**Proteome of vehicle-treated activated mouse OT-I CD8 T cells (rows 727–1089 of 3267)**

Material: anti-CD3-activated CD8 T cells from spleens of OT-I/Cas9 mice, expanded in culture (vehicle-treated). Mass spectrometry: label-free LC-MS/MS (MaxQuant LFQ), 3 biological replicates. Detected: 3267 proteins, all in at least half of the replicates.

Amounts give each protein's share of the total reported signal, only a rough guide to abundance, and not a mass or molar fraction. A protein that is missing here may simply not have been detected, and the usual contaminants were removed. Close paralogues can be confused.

Gene	Protein	Abundance (ppm)
Rab8b	Ras-related protein Rab-8B	240
Chtop	Chromatin target of PRMT1 protein	240
Lap3	Cytosol aminopeptidase	240
Trmt112	Multifunctional methyltransferase subunit TRM112-like protein	240
Umps	Uridine 5'-monophosphate synthase	240
Sf3b3	Splicing factor 3B subunit 3	240
Csnk2a1	Casein kinase II subunit alpha	240
Nop16	Nucleolar protein 16	240
Supt5h	Transcription elongation factor SPT5	240
Fbll1	RNA 2'-O-methyltransferase FBLL1	240
Acat2	Acetyl-CoA acetyltransferase, cytosolic	240
Skp1	S-phase kinase-associated protein 1	240
Bzw1	eIF5-mimic protein 2	240
Ddt	D-dopachrome decarboxylase	230
Bud31	Protein BUD31 homolog	230
Hars1	Histidine--tRNA ligase, cytoplasmic	230
Sf3a3	Splicing factor 3A subunit 3	230
Hdac1	Histone deacetylase 1	230
Gtpbp4	GTP-binding protein 4	230
Ubtf	Nucleolar transcription factor 1	230
Sae1	SUMO-activating enzyme subunit 1	230
Ppp1ca	Serine/threonine-protein phosphatase PP1-alpha catalytic subunit	230
Safb	Scaffold attachment factor B1	230
Kif22	Kinesin-like protein KIF22	230
Fmnl1	Formin-like protein 1	230
Aldoc	Fructose-bisphosphate aldolase C	230
Asns	Asparagine synthetase [glutamine-hydrolyzing]	230
Rabep2	Rab GTPase-binding effector protein 2	230
Timm8a1	Mitochondrial import inner membrane translocase subunit Tim8 A	230
Sdha	Succinate dehydrogenase [ubiquinone] flavoprotein subunit, mitochondrial	230
Cdc5l	Cell division cycle 5-like protein	230
Satb1	DNA-binding protein SATB1	230
Bzw2	eIF5-mimic protein 1	230
Esyt1	Extended synaptotagmin-1	230
Eloc	Elongin-C	230
Snrnp40	U5 small nuclear ribonucleoprotein 40 kDa protein	230
Rangap1	Ran GTPase-activating protein 1	230
Psmb3	Proteasome subunit beta type-3	230
Agk	Acylglycerol kinase, mitochondrial	230
Cox6b1	Cytochrome c oxidase subunit 6B1	230
Ythdf2	YTH domain-containing family protein 2	230
Zc3h18	Zinc finger CCCH domain-containing protein 18	230
Eif2a	Eukaryotic translation initiation factor 2A	230
Cstf2	Cleavage stimulation factor subunit 2	230
Tmod3	Tropomodulin-3	230
Ikzf1	DNA-binding protein Ikaros	220
Fam162a	Protein FAM162A	220
G3bp2	Ras GTPase-activating protein-binding protein 2	220
Hmgcs1	Hydroxymethylglutaryl-CoA synthase, cytoplasmic	220
Tcerg1	Transcription elongation regulator 1	220
Uchl5	Ubiquitin carboxyl-terminal hydrolase isozyme L5	220
Tpr	Nucleoprotein TPR	220
Dynll1	Dynein light chain 1, cytoplasmic	220
H2-Q7/H2-Q9	H-2 class I histocompatibility antigen, Q7 alpha chain	220
Ebna1bp2	Probable rRNA-processing protein EBP2	220
Mta2	Metastasis-associated protein MTA2	220
Arpp19	cAMP-regulated phosphoprotein 19	220
Chchd3	MICOS complex subunit Mic19	220
Sfxn1	Sideroflexin-1	220
Psmc1	26S proteasome regulatory subunit 4	220
Psmb8	Proteasome subunit beta type-8	220
Basp1	Brain acid soluble protein 1	220
Gbp3	Guanylate-binding protein 3	220
Ganab	Neutral alpha-glucosidase AB	220
Aldh18a1	Delta-1-pyrroline-5-carboxylate synthase	220
Nop2	28S rRNA (cytosine-C(5))-methyltransferase	220
Dpp3	Dipeptidyl peptidase 3	220
Tbcb	Tubulin-folding cofactor B	220
Gpd2	Glycerol-3-phosphate dehydrogenase, mitochondrial	220
Top2a	DNA topoisomerase 2-alpha	220
Ftsj3	pre-rRNA 2'-O-ribose RNA methyltransferase FTSJ3	220
Crip1	Cysteine-rich protein 1	220
Cycs	Cytochrome c, somatic	220
Junb	Transcription factor JunB	220
Smc2	Structural maintenance of chromosomes protein 2	210
Arglu1	Arginine and glutamate-rich protein 1	210
Septin1	Septin-1	210
Calu	Calumenin	210
Cyrib	CYFIP-related Rac1 interactor B	210
Prpf8	Pre-mRNA-processing-splicing factor 8	210
Clic4	Chloride intracellular channel protein 4	210
Snrpb2	U2 small nuclear ribonucleoprotein B''	210
Wdr12	Ribosome biogenesis protein WDR12	210
Tut4	Terminal uridylyltransferase 4	210
Psmd1	26S proteasome non-ATPase regulatory subunit 1	210
Nudt5	ADP-sugar pyrophosphatase	210
Rpl7l1	Large ribosomal subunit protein uL30-like 1	210
Trir	Telomerase RNA component interacting RNase	210
Timm50	Mitochondrial import inner membrane translocase subunit TIM50	210
Tnfrsf9	Tumor necrosis factor receptor superfamily member 9	210
Gmps	GMP synthase [glutamine-hydrolyzing]	210
Ptms	Parathymosin	210
Pnpt1	Polyribonucleotide nucleotidyltransferase 1, mitochondrial	210
Rhog	Rho-related GTP-binding protein RhoG	210
Sdf2l1	Stromal cell-derived factor 2-like protein 1	210
RTRAF	RNA transcription, translation and transport factor protein	210
Uhrf1	E3 ubiquitin-protein ligase UHRF1	210
Sf3a1	Splicing factor 3A subunit 1	210
Atp1b3	Sodium/potassium-transporting ATPase subunit beta-3	210
Ola1	Obg-like ATPase 1	210
Snrnp200	U5 small nuclear ribonucleoprotein 200 kDa helicase	210
Hk1	Hexokinase-1	210
Gng2	Guanine nucleotide-binding protein G(I)/G(S)/G(O) subunit gamma-2	210
Mapre1	Microtubule-associated protein RP/EB family member 1	200
Snx3	Sorting nexin-3	200
Fen1	Flap endonuclease 1	200
Acp1	Low molecular weight phosphotyrosine protein phosphatase	200
Bclaf1	Bcl-2-associated transcription factor 1	200
Prep	Prolyl endopeptidase	200
Cand1	Cullin-associated NEDD8-dissociated protein 1	200
Mcm2	DNA replication licensing factor MCM2	200
Poldip3	Polymerase delta-interacting protein 3	200
Sumo1	Small ubiquitin-related modifier 1	200
Ddx27	Probable ATP-dependent RNA helicase DDX27	200
Mthfd2	Bifunctional methylenetetrahydrofolate dehydrogenase/cyclohydrolase, mitochondrial	200
Pafah1b1	Platelet-activating factor acetylhydrolase IB subunit beta	200
Mtrex	Exosome RNA helicase MTR4	200
Farsb	Phenylalanine--tRNA ligase beta subunit	200
Nhp2	H/ACA ribonucleoprotein complex subunit 2	200
Vapb	Vesicle-associated membrane protein-associated protein B	200
Tpp2	Tripeptidyl-peptidase 2	200
Smc4	Structural maintenance of chromosomes protein 4	200
Slc2a3	Solute carrier family 2, facilitated glucose transporter member 3	200
Bop1	Ribosome biogenesis protein BOP1	200
Rbm25	RNA-binding protein 25	200
Irf4	Interferon regulatory factor 4	200
Puf60	Poly(U)-binding-splicing factor PUF60	200
Glrx3	Glutaredoxin-3	200
Ddx18	ATP-dependent RNA helicase DDX18	200
Rcsd1	CapZ-interacting protein	200
Ndrg1	Protein NDRG1	200
Iqgap1	Ras GTPase-activating-like protein IQGAP1	200
Pycr2	Pyrroline-5-carboxylate reductase 2	200
Acsl4	Long-chain-fatty-acid--CoA ligase 4	200
Glipr2	Golgi-associated plant pathogenesis-related protein 1	200
Flna	Filamin-A	200
Snrpa1	U2 small nuclear ribonucleoprotein A'	200
Rdx	Radixin	200
Farsa	Phenylalanine--tRNA ligase alpha subunit	200
Elob	Elongin-B	190
Dnajc17	DnaJ homolog subfamily C member 17	190
Rps29	Small ribosomal subunit protein uS14	190
Ahsa1	Activator of 90 kDa heat shock protein ATPase homolog 1	190
Dlat	Dihydrolipoyllysine-residue acetyltransferase component of pyruvate dehydrogenase complex, mitochondrial	190
Nfkb1	Nuclear factor NF-kappa-B p105 subunit	190
Psip1	PC4 and SFRS1-interacting protein	190
Srrt	Serrate RNA effector molecule homolog	190
Dbnl	Drebrin-like protein	190
Smarca5	SWI/SNF-related matrix-associated actin-dependent regulator of chromatin subfamily A member 5	190
Bola2	BolA-like protein 2	190
Itgb2	Integrin beta-2	190
Tmed10	Transmembrane emp24 domain-containing protein 10	190
Septin2	Septin-2	190
Dek	Protein DEK	190
Tmco1	Calcium load-activated calcium channel	190
Chordc1	Cysteine and histidine-rich domain-containing protein 1	190
Gzme	Granzyme E	190
Anxa7	Annexin A7	190
Smarcc1	SWI/SNF complex subunit SMARCC1	190
Metap2	Methionine aminopeptidase 2	190
Bcat1	Branched-chain-amino-acid aminotransferase, cytosolic	190
Lag3	Lymphocyte activation gene 3 protein	190
Myh14	Myosin-14	190
Hdlbp	Vigilin	190
Gimap8	GTPase IMAP family member 8	190
Ddx1	ATP-dependent RNA helicase DDX1	190
Aldh9a1	4-trimethylaminobutyraldehyde dehydrogenase	190
Smu1	WD40 repeat-containing protein SMU1	190
Psmd14	26S proteasome non-ATPase regulatory subunit 14	190
Rrp1	Ribosomal RNA processing protein 1 homolog A	190
Psmb10	Proteasome subunit beta type-10	190
Samhd1	Deoxynucleoside triphosphate triphosphohydrolase SAMHD1	190
Fnbp1	Formin-binding protein 1	190
Plaa	Phospholipase A-2-activating protein	190
Ipo7	Importin-7	190
Tap2	Antigen peptide transporter 2	190
Pabpn1	Polyadenylate-binding protein 2	190
Cbfb	Core-binding factor subunit beta	190
Gvin1	Interferon-induced very large GTPase 1	190
Rad23b	UV excision repair protein RAD23 homolog B	180
Srp14	Signal recognition particle 14 kDa protein	180
Kif5b	Kinesin-1 heavy chain	180
Dnajc8	DnaJ homolog subfamily C member 8	180
Sf3b4	Splicing factor 3B subunit 4	180
Cmpk1	UMP-CMP kinase	180
Tars1	Threonine--tRNA ligase 1, cytoplasmic	180
Numa1	Nuclear mitotic apparatus protein 1	180
Ssrp1	FACT complex subunit SSRP1	180
Pnp	Purine nucleoside phosphorylase	180
Hsd17b12	Very-long-chain 3-oxoacyl-CoA reductase	180
Spcs3	Signal peptidase complex subunit 3	180
Arf5	ADP-ribosylation factor 5	180
Prrc2c	Protein PRRC2C	180
Fh	Fumarate hydratase, mitochondrial	180
Ythdf1	YTH domain-containing family protein 1	180
Runx3	Runt-related transcription factor 3	180
Txnrd1	Thioredoxin reductase 1, cytoplasmic	180
Ddx39b	Spliceosome RNA helicase Ddx39b	180
Aatf	Protein AATF	180
Map4	Microtubule-associated protein 4	180
Cdkn2a	Tumor suppressor ARF	180
Vdac3	Non-selective voltage-gated ion channel VDAC3	180
Cnn2	Calponin-2	180
Stk24	Serine/threonine-protein kinase 24	180
Gar1	H/ACA ribonucleoprotein complex subunit 1	180
Eif3k	Eukaryotic translation initiation factor 3 subunit K	180
Fkbp8	Peptidyl-prolyl cis-trans isomerase FKBP8	180
Pnn	Pinin	180
Nucks1	Nuclear ubiquitous casein and cyclin-dependent kinase substrate 1	180
Pak2	Serine/threonine-protein kinase PAK 2	180
Bub3	Mitotic checkpoint protein BUB3	180
Rac1	Ras-related C3 botulinum toxin substrate 1	180
Emd	Emerin	180
Fkbp5	Peptidyl-prolyl cis-trans isomerase FKBP5	180
Fxr1	RNA-binding protein FXR1	180
Nfkb2	Nuclear factor NF-kappa-B p100 subunit	180
Plpbp	Pyridoxal phosphate homeostasis protein	180
Ddx6	Probable ATP-dependent RNA helicase DDX6	180
Eif5	Eukaryotic translation initiation factor 5	180
Timm8b	Mitochondrial import inner membrane translocase subunit Tim8 B	180
Dctn2	Dynactin subunit 2	170
Nup93	Nuclear pore complex protein Nup93	170
Serf2	Small EDRK-rich factor 2	170
Trap1	Heat shock protein 75 kDa, mitochondrial	170
Vrk1	Serine/threonine-protein kinase VRK1	170
Stk39	STE20/SPS1-related proline-alanine-rich protein kinase	170
Coq6	Ubiquinone biosynthesis monooxygenase COQ6, mitochondrial	170
Syne1	Nesprin-1	170
Pfas	Phosphoribosylformylglycinamidine synthase	170
Dlst	Dihydrolipoyllysine-residue succinyltransferase component of 2-oxoglutarate dehydrogenase complex, mitochondrial	170
Creb1	Cyclic AMP-responsive element-binding protein 1	170
Uchl3/Uchl4	Ubiquitin carboxyl-terminal hydrolase isozyme L3	170
Ptprcap	Protein tyrosine phosphatase receptor type C-associated protein	170
Rrp7a	Ribosomal RNA-processing protein 7 homolog A	170
Bin1	Myc box-dependent-interacting protein 1	170
Pfdn5	Prefoldin subunit 5	170
Rpa1	Replication protein A 70 kDa DNA-binding subunit	170
Nudcd2	NudC domain-containing protein 2	170
Sdhb	Succinate dehydrogenase [ubiquinone] iron-sulfur subunit, mitochondrial	170
Pwp1	Periodic tryptophan protein 1 homolog	170
Kpna3	Importin subunit alpha-4	170
Psmd3	26S proteasome non-ATPase regulatory subunit 3	170
Lcp2	Lymphocyte cytosolic protein 2	170
Cast	Calpastatin	170
Znf706	Zinc finger protein 706	170
Nip7	60S ribosome subunit biogenesis protein NIP7 homolog	170
Rin3	Ras and Rab interactor 3	170
Mrto4	mRNA turnover protein 4 homolog	170
Dnajb1	DnaJ homolog subfamily B member 1	170
Ddx17	Probable ATP-dependent RNA helicase DDX17	170
Pbk	Lymphokine-activated killer T-cell-originated protein kinase	170
Nherf1	Na(+)/H(+) exchange regulatory cofactor NHE-RF1	170
Itgal	Integrin alpha-L	170
Sec62	Translocation protein SEC62	170
Znf207	BUB3-interacting and GLEBS motif-containing protein ZNF207	170
Iars1	Isoleucine--tRNA ligase, cytoplasmic	160
Lta4h	Leukotriene A-4 hydrolase	160
Yars1	Tyrosine--tRNA ligase, cytoplasmic	160
Rad51	DNA repair protein RAD51 homolog 1	160
Kgd4	Alpha-ketoglutarate dehydrogenase component 4	160
Erp29	Endoplasmic reticulum resident protein 29	160
Ptk2b	Protein-tyrosine kinase 2-beta	160
Tnfrsf8	Tumor necrosis factor receptor superfamily member 8	160
Arpc5l	Actin-related protein 2/3 complex subunit 5-like protein	160
Zmat2	Zinc finger matrin-type protein 2	160
Myef2	Myelin expression factor 2	160
Sh3kbp1	SH3 domain-containing kinase-binding protein 1	160
Raver1	Ribonucleoprotein PTB-binding 1	160
Prp4k	Serine/threonine-protein kinase PRP4 homolog	160
Picalm	Phosphatidylinositol-binding clathrin assembly protein	160
Slc7a5	Large neutral amino acids transporter small subunit 1	160
Nop10	H/ACA ribonucleoprotein complex subunit 3	160
Cisd1	CDGSH iron-sulfur domain-containing protein 1	160
Cpsf6	Cleavage and polyadenylation specificity factor subunit 6	160
Gsr	Glutathione reductase, mitochondrial	160
Sec13	Protein SEC13 homolog	160
Dld	Dihydrolipoyl dehydrogenase, mitochondrial	160
Sp110	Sp110 nuclear body protein	160
Ndufv1	NADH dehydrogenase [ubiquinone] flavoprotein 1, mitochondrial	160
Tcea1	Transcription elongation factor A protein 1	160
Ddx56	Probable ATP-dependent RNA helicase DDX56	160
Hnrnpdl	Heterogeneous nuclear ribonucleoprotein D-like	160
Zmpste24	CAAX prenyl protease 1 homolog	160
Ide	Insulin-degrading enzyme	160
Lonp1	Lon protease homolog, mitochondrial	160
Septin6	Septin-6	160
Tsn	Translin	160
Isyna1	Inositol-3-phosphate synthase 1	160
Slc2a1	Solute carrier family 2, facilitated glucose transporter member 1	160
Ncbp2	Nuclear cap-binding protein subunit 2	160
Coro1b	Coronin-1B	160
Copg1	Coatomer subunit gamma-1	160
Batf/Mns1	Basic leucine zipper transcriptional factor ATF-like	160
Uggt1	UDP-glucose:glycoprotein glucosyltransferase 1	160
Acap1	Arf-GAP with coiled-coil, ANK repeat and PH domain-containing protein 1	160
Ubqln1	Ubiquilin-1	160
Prpf31	U4/U6 small nuclear ribonucleoprotein Prp31	160
Sf3b5	Splicing factor 3B subunit 5	160
Pdha1	Pyruvate dehydrogenase E1 component subunit alpha, somatic form, mitochondrial	160
Parp1	Poly [ADP-ribose] polymerase 1	160
Ppp5c	Serine/threonine-protein phosphatase 5	160
Rrp9	U3 small nucleolar RNA-interacting protein 2	160
Pfkl	ATP-dependent 6-phosphofructokinase, liver type	160
Il16	Pro-interleukin-16	160
Abcf1	ATP-binding cassette sub-family F member 1	160
Usp14	Ubiquitin carboxyl-terminal hydrolase 14	160
Gnl3	Guanine nucleotide-binding protein-like 3	160
Tubb6	Tubulin beta-6 chain	160
Mtdh	Protein LYRIC	160
Hnrnpul1	Heterogeneous nuclear ribonucleoprotein U-like protein 1	160
Srprb	Signal recognition particle receptor subunit beta	150
Ranbp2	E3 SUMO-protein ligase RanBP2	150
P4ha1	Prolyl 4-hydroxylase subunit alpha-1	150
Ppp3ca	Protein phosphatase 3 catalytic subunit alpha	150
Znrd2	Protein ZNRD2	150
Dcps	m7GpppX diphosphatase	150
Smc1a	Structural maintenance of chromosomes protein 1A	150
Ddb1	DNA damage-binding protein 1	150
Srsf9	Serine/arginine-rich splicing factor 9	150
Arl6ip1	ADP-ribosylation factor-like protein 6-interacting protein 1	150
Nup62	Nuclear pore glycoprotein p62	150
Pdcd11	Protein RRP5 homolog	150
Xrn2	5'-3' exoribonuclease 2	150
Hdac9	Histone deacetylase 9	150
Rrbp1	Ribosome-binding protein 1	150
Etfa	Electron transfer flavoprotein subunit alpha, mitochondrial	150
Cbx5	Chromobox protein homolog 5	150
Eif4g2	Eukaryotic translation initiation factor 4 gamma 2	150
Arf4	ADP-ribosylation factor 4	150
Impa1	Inositol monophosphatase 1	150
Luc7l3	Luc7-like protein 3	150
Atp6v1a	V-type proton ATPase catalytic subunit A	150
Prpf6	Pre-mRNA-processing factor 6	150
Lmnb2	Lamin-B2	150
Mki67	Proliferation marker protein Ki-67	150
Cdkn1a	Cyclin-dependent kinase inhibitor 1	150
Oxsr1	Serine/threonine-protein kinase OSR1	150
Sec22b	Vesicle-trafficking protein SEC22b	150
Dynlrb1	Dynein light chain roadblock-type 1	150
Hadhb	Trifunctional enzyme subunit beta, mitochondrial	150
Dnajc7	DnaJ homolog subfamily C member 7	150
Nans	N-acetylneuraminate-9-phosphate synthase	150
Nup214	Nuclear pore complex protein Nup214	150
Wdr77	Methylosome protein WDR77	150
Glod4	Glyoxalase domain-containing protein 4	150
Ppan	Suppressor of SWI4 1 homolog	150
Crlf3	Cytokine receptor-like factor 3	150
Ptpn1	Tyrosine-protein phosphatase non-receptor type 1	150
Cpne3	Copine-3	150
Cwc15	Spliceosome-associated protein CWC15 homolog	150
Atg7	Ubiquitin-like modifier-activating enzyme ATG7	150
Adh5	Alcohol dehydrogenase class-3	150
Uso1	General vesicular transport factor p115	150
Cd48	CD48 antigen	150
Nat10	RNA cytidine acetyltransferase	150
Ctsz	Cathepsin Z	150
U2surp	U2 snRNP-associated SURP motif-containing protein	150
Adss2	Adenylosuccinate synthetase isozyme 2	150
Bcap29	B-cell receptor-associated protein 29	150
Rbbp6	E3 ubiquitin-protein ligase RBBP6	150
Tecr	Very-long-chain enoyl-CoA reductase	150
Usp5	Ubiquitin carboxyl-terminal hydrolase 5	150
Magoh/Magohb	Protein mago nashi homolog	150